**Chlorocebus sabaeus UPF2 (UPF2 regulator of nonsense mediated mRNA decay)**

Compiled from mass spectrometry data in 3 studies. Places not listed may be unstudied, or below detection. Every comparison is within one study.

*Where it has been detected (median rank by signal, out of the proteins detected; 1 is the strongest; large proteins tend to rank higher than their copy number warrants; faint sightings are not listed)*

- COS-7 cells [no. 2000 of 7900 (1 study)]
- Vero E6 cells (Chlorocebus sabaeus with Severe acute respiratory syndrome coronavirus 2) [no. 2700 of 5200 (2 studies, 2500 to 2900)]
- Vero E6 cells [no. 3100 of 6100 (1 study)]